## Pseudomonas aeruginosa waaP Lipopolysaccharide core heptose(I) kinase WaaP [Q9HUF7]

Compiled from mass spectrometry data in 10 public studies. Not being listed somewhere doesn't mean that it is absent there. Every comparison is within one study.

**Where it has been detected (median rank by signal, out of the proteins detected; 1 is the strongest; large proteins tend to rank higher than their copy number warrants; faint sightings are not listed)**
cultured cells (Pseudomonas aeruginosa with Pseudomonas phage WCHPA-P1) | #1300 of 3400 (1 study)
cultured cells (Pseudomonas aeruginosa with Pseudomonas phage phiKZ) | #1400 of 3000 (2 studies, 1200 to 1600)
cultured cells | #1600 of 3500 (8 studies, middle half 1500 to 2200)

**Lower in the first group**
hydrogen peroxide (2 h) vs untreated 2 h control [Pseudomonas aeruginosa clinical isolate LESB58 grown in cation-adjusted Mueller-Hinton broth]: 1.5× (n=4)